**Schizosaccharomyces pombe pdc2 (Deadenylation-dependent mRNA-decapping factor pdc2)**

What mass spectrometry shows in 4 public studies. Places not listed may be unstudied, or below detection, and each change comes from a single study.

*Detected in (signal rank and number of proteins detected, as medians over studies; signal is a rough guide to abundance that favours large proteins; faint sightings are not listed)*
* cultured cells	rank 900 of 2400 (3 studies, 810 to 1300)

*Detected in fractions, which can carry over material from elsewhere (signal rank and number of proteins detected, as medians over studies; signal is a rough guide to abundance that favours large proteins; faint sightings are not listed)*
* cultured cells, culture medium	rank 630 of 2800 (1 study)

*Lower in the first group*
* phosphate starvation for 12 h vs phosphate-replete medium — culture medium of Schizosaccharomyces pombe cells grown in defined synthetic medium for 12 h — 1.5x (n=3)